xirp2b (Xin actin-binding repeat-containing 2b), Danio rerio

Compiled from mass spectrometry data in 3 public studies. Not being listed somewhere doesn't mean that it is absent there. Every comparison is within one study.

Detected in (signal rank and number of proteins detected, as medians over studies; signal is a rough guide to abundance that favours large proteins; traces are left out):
larval trunk | rank 630 of 5700 (1 study)
embryo | rank 810 of 7700 (1 study)
larva | rank 3400 of 6000 (1 study)